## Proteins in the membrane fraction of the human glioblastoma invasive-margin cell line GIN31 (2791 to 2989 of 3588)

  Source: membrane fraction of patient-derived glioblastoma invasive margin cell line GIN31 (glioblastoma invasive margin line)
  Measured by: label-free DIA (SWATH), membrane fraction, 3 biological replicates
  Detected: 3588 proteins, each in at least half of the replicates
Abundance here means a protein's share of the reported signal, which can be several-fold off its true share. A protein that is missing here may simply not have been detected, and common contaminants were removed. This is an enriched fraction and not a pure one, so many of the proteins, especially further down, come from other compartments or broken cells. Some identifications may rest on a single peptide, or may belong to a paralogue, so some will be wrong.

symbol,accession,name,share (ppm),found in,annotated in
RND3,P61587,Rho-related GTP-binding protein RhoE,31,3/3,Golgi
TSN,Q15631,Translin,31,3/3,cytoplasm and nucleus
CTSZ,Q9UBR2,Cathepsin Z,31,3/3,lysosome
SMAP1,Q8IYB5,Stromal membrane-associated protein 1,31,3/3,cell membrane
FOXRED1,Q96CU9,FAD-dependent oxidoreductase domain-containing protein 1,31,3/3,mitochondrion
PSIP1,O75475,PC4 and SFRS1-interacting protein,31,3/3,nucleus
COMMD2,Q86X83,COMM domain-containing protein 2,31,3/3,cytoplasm
TMEM47,Q9BQJ4,Transmembrane protein 47,31,3/3,membrane and cell junction
PRRC2A,P48634,Protein PRRC2A,31,3/3,cytoplasm and nucleus
NDUFA11,Q86Y39,NADH dehydrogenase [ubiquinone] 1 alpha subcomplex subunit 11,31,3/3,mitochondrion
VTA1,Q9NP79,Vacuolar protein sorting-associated protein VTA1 homolog,31,3/3,cytoplasm and endosome membrane
AUP1,Q9Y679,Lipid droplet-regulating VLDL assembly factor AUP1,31,3/3,endoplasmic reticulum and lipid droplet
AP1S1,P61966,AP-1 complex subunit sigma-1A,31,3/3,Golgi and cytoplasmic vesicle membrane
RCC1,P18754,Regulator of chromosome condensation,31,3/3,nucleus and chromosome
LAMB2,P55268,Laminin subunit beta-2,31,2/3,secreted and extracellular space
EXOC2,Q96KP1,Exocyst complex component 2,31,3/3,midbody and midbody ring
SPRYD4,Q8WW59,SPRY domain-containing protein 4,31,3/3,
LANCL2,Q9NS86,LanC-like protein 2,31,2/3,nucleus and cytoplasm
BCHE,P06276,Cholinesterase,31,3/3,secreted
SF3A3,Q12874,Splicing factor 3A subunit 3,31,3/3,nucleus
TMEM259,Q4ZIN3,Membralin,31,3/3,endoplasmic reticulum
UCHL1,P09936,Ubiquitin carboxyl-terminal hydrolase isozyme L1,31,2/3,cytoplasm and endoplasmic reticulum
COPS6,Q7L5N1,COP9 signalosome complex subunit 6,31,3/3,nucleus and cytoplasm
MAGOHB/MAGOH,Q96A72,Protein mago nashi homolog 2,30,2/3,nucleus
MFF,Q9GZY8,Mitochondrial fission factor,30,3/3,mitochondrion and peroxisome
RAPH1,Q70E73,Ras-associated and pleckstrin homology domains-containing protein 1,30,3/3,cell membrane and cell projection
PIP5K1A,Q99755,Phosphatidylinositol 4-phosphate 5-kinase type-1 alpha,30,3/3,cell membrane and cytoplasm
VMA12,Q8N511,Vacuolar ATPase assembly protein VMA12,30,2/3,cytoplasmic vesicle and copi-coated vesicle membrane
PIP4P1,Q86T03,"Type 1 phosphatidylinositol 4,5-bisphosphate 4-phosphatase",30,3/3,late endosome membrane and lysosome
GALE,Q14376,UDP-glucose 4-epimerase,30,3/3,
PTPN12,Q05209,Tyrosine-protein phosphatase non-receptor type 12,30,2/3,cytoplasm and cell junction
REEP3,Q6NUK4,Receptor expression-enhancing protein 3,30,3/3,endoplasmic reticulum
NIF3L1,Q9GZT8,NIF3-like protein 1,30,3/3,cytoplasm and nucleus
HNRNPLL,Q8WVV9,Heterogeneous nuclear ribonucleoprotein L-like,30,3/3,
CUX1,Q13948,Protein CASP,30,3/3,Golgi
RELL1,Q8IUW5,RELT-like protein 1,30,3/3,cell membrane
STBD1,O95210,Starch-binding domain-containing protein 1,30,3/3,preautophagosomal structure membrane and endoplasmic reticulum
SMC3,Q9UQE7,Structural maintenance of chromosomes protein 3,30,2/3,nucleus and chromosome
MAP2K2,P36507,Dual specificity mitogen-activated protein kinase kinase 2,30,3/3,cytoplasm and membrane
EXT2,Q93063,Exostosin-2,30,3/3,Golgi and endoplasmic reticulum
OSBPL5,Q9H0X9,Oxysterol-binding protein-related protein 5,30,3/3,endoplasmic reticulum
SNRPB2,P08579,U2 small nuclear ribonucleoprotein B'',30,2/3,nucleus
CEP170,Q5SW79,Centrosomal protein of 170 kDa,30,3/3,cytoplasm and cytoskeleton
WDR11,Q9BZH6,WD repeat-containing protein 11,30,3/3,cytoplasm and cytoskeleton
SLC49A4,Q96SL1,Solute carrier family 49 member 4,30,3/3,lysosome
ELAC2,Q9BQ52,Zinc phosphodiesterase ELAC protein 2,30,3/3,mitochondrion and nucleus
CCNY,Q8ND76,Cyclin-Y,30,3/3,cell membrane and nucleus
TRA2B,P62995,Transformer-2 protein homolog beta,30,3/3,nucleus
REEP6,Q96HR9,Receptor expression-enhancing protein 6,30,3/3,endoplasmic reticulum and cytoplasmic vesicle
NUMBL,Q9Y6R0,Numb-like protein,30,3/3,cytoplasm
RINT1,Q6NUQ1,RAD50-interacting protein 1,30,3/3,cytoplasm and endoplasmic reticulum
PTDSS2,Q9BVG9,Phosphatidylserine synthase 2,30,3/3,endoplasmic reticulum
XYLT2,Q9H1B5,Xylosyltransferase 2,30,3/3,Golgi and secreted
ATG3,Q9NT62,Ubiquitin-like-conjugating enzyme ATG3,30,3/3,cytoplasm
IDE,P14735,Insulin-degrading enzyme,29,3/3,cytoplasm and cytosol
C8orf82,Q6P1X6,UPF0598 protein C8orf82,29,3/3,
CYP2U1,Q7Z449,Cytochrome P450 2U1,29,3/3,endoplasmic reticulum and microsome membrane
MCM7,P33993,DNA replication licensing factor MCM7,29,3/3,nucleus and chromosome
GATB,O75879,"Glutamyl-tRNA(Gln) amidotransferase subunit B, mitochondrial",29,3/3,mitochondrion
GALNT10,Q86SR1,Polypeptide N-acetylgalactosaminyltransferase 10,29,3/3,Golgi
HTRA2,O43464,"Serine protease HTRA2, mitochondrial",29,3/3,mitochondrion and endoplasmic reticulum
NOP56,O00567,Nucleolar protein 56,29,2/3,nucleus and nucleolus
BICD2,Q8TD16,Protein bicaudal D homolog 2,29,3/3,Golgi and cytoplasm
AURKA,O14965,Aurora kinase A,29,3/3,cytoplasm and cytoskeleton
SORT1,Q99523,Sortilin,29,3/3,Golgi and endosome membrane
TRIP13,Q15645,Pachytene checkpoint protein 2 homolog,29,3/3,
LSM6,P62312,U6 snRNA-associated Sm-like protein LSm6,29,3/3,cytoplasm and nucleus
XPOT,O43592,Exportin-T,29,3/3,nucleus and cytoplasm
POLR2E,P19388,"DNA-directed RNA polymerases I, II, and III subunit RPABC1",29,3/3,nucleus and nucleolus
MRPL35,Q9NZE8,Large ribosomal subunit protein bL35m,29,3/3,mitochondrion
CARS1,P49589,"Cysteine--tRNA ligase, cytoplasmic",29,3/3,cytoplasm
RBFOX2,O43251,RNA binding protein fox-1 homolog 2,29,2/3,nucleus and cytoplasm
C11orf98,E9PRG8,Uncharacterized protein C11orf98,29,3/3,
MRPL34,Q9BQ48,Large ribosomal subunit protein bL34m,29,3/3,mitochondrion
HSPG2,P98160,Basement membrane-specific heparan sulfate proteoglycan core protein,29,3/3,secreted and extracellular space
PUDP,Q08623,Pseudouridine-5'-phosphatase,29,3/3,
UBXN1,Q04323,UBX domain-containing protein 1,29,3/3,cytoplasm
ABHD6,Q9BV23,Monoacylglycerol lipase ABHD6,29,2/3,late endosome membrane and lysosome
HMOX1,P09601,Heme oxygenase 1,29,2/3,endoplasmic reticulum
ABR,Q12979,Active breakpoint cluster region-related protein,29,2/3,cell projection and dendritic spine
PNP,P00491,Purine nucleoside phosphorylase,29,3/3,cytoplasm
SMDT1,Q9H4I9,"Essential MCU regulator, mitochondrial",29,2/3,mitochondrion
ENOPH1,Q9UHY7,Enolase-phosphatase E1,29,2/3,cytoplasm and nucleus
LARP4B,Q92615,La-related protein 4B,29,3/3,cytoplasm and cytosol
GLMP,Q8WWB7,Glycosylated lysosomal membrane protein,29,3/3,lysosome
CDC42BPA,Q5VT25,Serine/threonine-protein kinase MRCK alpha,29,3/3,cytoplasm and cell projection
NDUFAF7,Q7L592,"Protein arginine methyltransferase NDUFAF7, mitochondrial",29,2/3,mitochondrion
USP8,P40818,Ubiquitin carboxyl-terminal hydrolase 8,29,3/3,cytoplasm and nucleus
BET1L,Q9NYM9,BET1-like protein,29,3/3,Golgi
RIDA,P52758,2-iminobutanoate/2-iminopropanoate deaminase,29,2/3,cytoplasm and nucleus
MAN2B1,O00754,Lysosomal alpha-mannosidase,29,3/3,lysosome
CPQ,Q9Y646,Carboxypeptidase Q,29,3/3,endoplasmic reticulum and Golgi
LSM4,Q9Y4Z0,U6 snRNA-associated Sm-like protein LSm4,29,3/3,nucleus
PTPN14,Q15678,Tyrosine-protein phosphatase non-receptor type 14,28,3/3,cytoplasm and cytoskeleton
SIL1,Q9H173,Nucleotide exchange factor SIL1,28,3/3,endoplasmic reticulum
TRAPPC1,Q9Y5R8,Trafficking protein particle complex subunit 1,28,3/3,Golgi and endoplasmic reticulum
DDX19A,Q9NUU7,ATP-dependent RNA helicase DDX19A,28,3/3,cytoplasm and nucleus
THEM6,Q8WUY1,Protein THEM6,28,3/3,secreted
CASP3,P42574,Caspase-3,28,3/3,cytoplasm
F11R,Q9Y624,Junctional adhesion molecule A,28,3/3,cell junction and tight junction
PES1,O00541,Pescadillo homolog,28,3/3,nucleus and nucleolus
PPME1,Q9Y570,Protein phosphatase methylesterase 1,28,3/3,
MYCBP2,O75592,E3 ubiquitin-protein ligase MYCBP2,28,3/3,nucleus and cell projection
HINT3,Q9NQE9,Adenosine 5'-monophosphoramidase HINT3,28,3/3,cytoplasm and nucleus
POMGNT1,Q8WZA1,"Protein O-linked-mannose beta-1,2-N-acetylglucosaminyltransferase 1",28,3/3,Golgi
APPL2,Q8NEU8,DCC-interacting protein 13-beta,28,3/3,early endosome membrane and nucleus
PQBP1,O60828,Polyglutamine-binding protein 1,28,3/3,nucleus and cytoplasmic granule
PFAS,O15067,Phosphoribosylformylglycinamidine synthase,28,3/3,cytoplasm
POLR1C,O15160,DNA-directed RNA polymerases I and III subunit RPAC1,28,2/3,nucleus and nucleolus
CLSTN1,O94985,Calsyntenin-1,28,3/3,postsynaptic cell membrane and endoplasmic reticulum
PTGR1,Q14914,Prostaglandin reductase 1,28,3/3,cytoplasm
POMGNT2,Q8NAT1,"Protein O-linked-mannose beta-1,4-N-acetylglucosaminyltransferase 2",28,2/3,endoplasmic reticulum
NAGA,P17050,Alpha-N-acetylgalactosaminidase,28,3/3,lysosome
BTF3L4,Q96K17,Transcription factor BTF3 homolog 4,28,3/3,
DIMT1,Q9UNQ2,Dimethyladenosine transferase,28,3/3,nucleus and nucleoplasm
CSNK1D,P48730,Casein kinase I isoform delta,28,3/3,cytoplasm and nucleus
TNFRSF10B,O14763,Tumor necrosis factor receptor superfamily member 10B,28,3/3,membrane
MT-ND5,P03915,NADH-ubiquinone oxidoreductase chain 5,28,3/3,mitochondrion
NUCB1,Q02818,Nucleobindin-1,28,3/3,Golgi and cytoplasm
CUL3,Q13618,Cullin-3,28,2/3,nucleus and Golgi
GOLGA3,Q08378,Golgin subfamily A member 3,28,2/3,cytoplasm and Golgi
GTPBP10,A4D1E9,GTP-binding protein 10,28,3/3,nucleus and nucleolus
KIF1B,O60333,Kinesin-like protein KIF1B,28,2/3,cytoplasm and cytoskeleton
VPS35L,Q7Z3J2,VPS35 endosomal protein-sorting factor-like,28,3/3,membrane and endosome
TMEM120A,Q9BXJ8,Transmembrane protein 120A,28,3/3,cell membrane and nucleus
CCNB1,P14635,G2/mitotic-specific cyclin-B1,28,2/3,cytoplasm and nucleus
SEC16A,O15027,Protein transport protein Sec16A,28,2/3,endoplasmic reticulum and Golgi
DOCK1,Q14185,Dedicator of cytokinesis protein 1,28,3/3,cytoplasm and membrane
STAM,Q92783,Signal transducing adapter molecule 1,28,3/3,cytoplasm and early endosome membrane
SORBS2,O94875,Sorbin and SH3 domain-containing protein 2,28,3/3,cytoplasm and perinuclear region
PREP,P48147,Prolyl endopeptidase,28,3/3,cytoplasm
HTRA1,Q92743,Serine protease HTRA1,27,3/3,cell membrane and secreted
VAMP4,O75379,Vesicle-associated membrane protein 4,27,2/3,Golgi
POGLUT2,Q6UW63,Protein O-glucosyltransferase 2,27,3/3,endoplasmic reticulum
TOR1AIP1,Q5JTV8,Torsin-1A-interacting protein 1,27,3/3,nucleus
TIMM22,Q9Y584,Mitochondrial import inner membrane translocase subunit Tim22,27,3/3,mitochondrion
ERAP1,Q9NZ08,Endoplasmic reticulum aminopeptidase 1,27,3/3,endoplasmic reticulum
TK2,O00142,"Thymidine kinase 2, mitochondrial",27,3/3,mitochondrion
NFIC,P08651,Nuclear factor 1 C-type,27,3/3,nucleus
TFB2M,Q9H5Q4,"Dimethyladenosine transferase 2, mitochondrial",27,3/3,mitochondrion
KRR1,Q13601,KRR1 small subunit processome component homolog,27,2/3,nucleus and nucleolus
SIDT2,Q8NBJ9,SID1 transmembrane family member 2,27,3/3,lysosome and cell membrane
BOLA2,Q9H3K6,BolA-like protein 2,27,2/3,cytoplasm and nucleus
MCM3,P25205,DNA replication licensing factor MCM3,27,3/3,nucleus and chromosome
DIP2B,Q9P265,Disco-interacting protein 2 homolog B,27,3/3,cell projection and dendrite
NDUFAF1,Q9Y375,"Complex I intermediate-associated protein 30, mitochondrial",27,3/3,mitochondrion
TAMM41,Q96BW9,"Phosphatidate cytidylyltransferase, mitochondrial",27,2/3,mitochondrion
ERC1,Q8IUD2,ELKS/Rab6-interacting/CAST family member 1,27,3/3,cytoplasm and cytoskeleton
LYAR,Q9NX58,Cell growth-regulating nucleolar protein,27,2/3,nucleus and nucleolus
RIPK1,Q13546,Receptor-interacting serine/threonine-protein kinase 1,27,2/3,cytoplasm and cell membrane
UBE2E3/UBE2E2,Q969T4,Ubiquitin-conjugating enzyme E2 E3,27,3/3,nucleus and cytoplasm
SEC24B,O95487,Protein transport protein Sec24B,27,3/3,cytoplasmic vesicle and copii-coated vesicle membrane
WARS2,Q9UGM6,"Tryptophan--tRNA ligase, mitochondrial",27,3/3,mitochondrion
SRSF9,Q13242,Serine/arginine-rich splicing factor 9,27,2/3,nucleus
PDCD5,O14737,Programmed cell death protein 5,27,2/3,
KIF14,Q15058,Kinesin-like protein KIF14,27,2/3,nucleus and cytoplasm
NHP2,Q9NX24,H/ACA ribonucleoprotein complex subunit 2,27,3/3,nucleus and nucleolus
OGT,O15294,UDP-N-acetylglucosamine--peptide N-acetylglucosaminyltransferase 110 kDa subunit,27,2/3,nucleus and cytoplasm
MRPL55,Q7Z7F7,Large ribosomal subunit protein mL55,27,2/3,mitochondrion
ROCK1,Q13464,Rho-associated protein kinase 1,27,3/3,cytoplasm and cytoskeleton
DKC1,O60832,H/ACA ribonucleoprotein complex subunit DKC1,27,3/3,nucleus and nucleolus
NT5C2,P49902,Cytosolic purine 5'-nucleotidase,27,3/3,cytoplasm and cytosol
NFXL1,Q6ZNB6,NF-X1-type zinc finger protein NFXL1,27,2/3,membrane
GRWD1,Q9BQ67,Glutamate-rich WD repeat-containing protein 1,27,3/3,nucleus and nucleolus
SLC11A2,P49281,Natural resistance-associated macrophage protein 2,26,3/3,early endosome membrane and apical cell membrane
C1QTNF5,Q9BXJ0,Complement C1q tumor necrosis factor-related protein 5,26,3/3,secreted
PRKAG2,Q9UGJ0,5'-AMP-activated protein kinase subunit gamma-2,26,3/3,
NOP58,Q9Y2X3,Nucleolar protein 58,26,2/3,nucleus and nucleolus
PSMB8,P28062,Proteasome subunit beta type-8,26,3/3,cytoplasm and nucleus
GPR180,Q86V85,Integral membrane protein GPR180,26,3/3,membrane
RABGGTB,P53611,Geranylgeranyl transferase type-2 subunit beta,26,3/3,
PRMT5,O14744,Protein arginine N-methyltransferase 5,26,3/3,cytoplasm and nucleus
MMAB,Q96EY8,Corrinoid adenosyltransferase MMAB,26,3/3,mitochondrion
CALHM5,Q8N5C1,Calcium homeostasis modulator protein 5,26,2/3,membrane
DHCR24,Q15392,Delta(24)-sterol reductase,26,2/3,endoplasmic reticulum and Golgi
CRELD2,Q6UXH1,Protein disulfide isomerase CRELD2,26,3/3,endoplasmic reticulum
RHBDD2,Q6NTF9,Rhomboid domain-containing protein 2,26,3/3,Golgi
B3GLCT,Q6Y288,"Beta-1,3-glucosyltransferase",26,3/3,endoplasmic reticulum
IAH1,Q2TAA2,Isoamyl acetate-hydrolyzing esterase 1 homolog,26,3/3,
NTMT1,Q9BV86,N-terminal Xaa-Pro-Lys N-methyltransferase 1,26,3/3,nucleus
DPY19L4,Q7Z388,Probable C-mannosyltransferase DPY19L4,26,2/3,membrane
NUP155,O75694,Nuclear pore complex protein Nup155,26,3/3,nucleus and nuclear pore complex
NES,P48681,Nestin,26,2/3,
LRRFIP2,Q9Y608,Leucine-rich repeat flightless-interacting protein 2,26,3/3,
CCDC6,Q16204,Coiled-coil domain-containing protein 6,26,2/3,cytoplasm and cytoskeleton
SNRPA1,P09661,U2 small nuclear ribonucleoprotein A',26,2/3,nucleus
TIMM29,Q9BSF4,Mitochondrial import inner membrane translocase subunit Tim29,26,3/3,mitochondrion
RCC1L,Q96I51,RCC1-like G exchanging factor-like protein,26,3/3,mitochondrion
SLC20A1,Q8WUM9,Sodium-dependent phosphate transporter 1,26,2/3,cell membrane
DNAJC9,Q8WXX5,DnaJ homolog subfamily C member 9,26,2/3,nucleus and cytoplasm
PYM1,Q9BRP8,Partner of Y14 and mago,26,3/3,cytoplasm and nucleus
LYRM7,Q5U5X0,Complex III assembly factor LYRM7,26,3/3,mitochondrion
NOSIP,Q9Y314,Nitric oxide synthase-interacting protein,26,3/3,cytoplasm and nucleus
FAM177A1,Q8N128,Protein FAM177A1,26,3/3,
TBC1D10B,Q4KMP7,TBC1 domain family member 10B,26,2/3,cytoplasm and cell membrane
PITHD1,Q9GZP4,PITH domain-containing protein 1,26,3/3,cytoplasm
RTN4IP1,Q8WWV3,"NAD(P)H oxidoreductase RTN4IP1, mitochondrial",26,3/3,mitochondrion
MAN1A2,O60476,"Mannosyl-oligosaccharide 1,2-alpha-mannosidase IB",26,2/3,Golgi
MPP1,Q00013,55 kDa erythrocyte membrane protein,26,3/3,cell membrane and cell projection